**trmD (tRNA (guanine-N(1)-)-methyltransferase), Pseudomonas aeruginosa [Q9HXQ1]**

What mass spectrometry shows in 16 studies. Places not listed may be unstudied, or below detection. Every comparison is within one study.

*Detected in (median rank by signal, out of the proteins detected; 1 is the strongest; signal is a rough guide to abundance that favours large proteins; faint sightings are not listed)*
- cultured cells (Pseudomonas aeruginosa with Pseudomonas phage phiKZ): #1300 of 3000 (2 studies, 1000 to 1600)
- cultured cells: #1300 of 2800 (11 studies, middle half 1200 to 1700)
- cultured cells (Pseudomonas aeruginosa with Pseudomonas phage WCHPA-P1): #1800 of 3400 (1 study)

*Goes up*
- Pseudomonas aeruginosa cultured in LB medium to early stationary phase; oxaborole-resistant mutant 5 vs wild type: 2.1x (n=4)
- Pseudomonas aeruginosa cultured in LB medium to early stationary phase; oxaborole-resistant mutant 7 vs wild type: 2x (n=4)
- Pseudomonas aeruginosa cultured in LB medium to early stationary phase; oxaborole-resistant mutant 10 vs wild type: 2.4x (n=4)
- Pseudomonas aeruginosa cultured in LB medium to early stationary phase; oxaborole-resistant mutant 11 vs wild type: 2.6x (n=4)
- Pseudomonas aeruginosa UCBPP-PA14 cells in MOPS minimal medium; nutrient-replete growth vs 48 h nitrogen starvation: 6.3x (n=4)
- Pseudomonas aeruginosa PA14 liquid cultures; 3 h vs 1 h of growth: 2x (n=4)

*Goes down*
- Pseudomonas aeruginosa PA14 liquid cultures; 6 h vs 1 h of growth: 1.8x (n=4)
- Pseudomonas aeruginosa PA14 liquid cultures; 10 h vs 1 h of growth: 1.7x (n=4)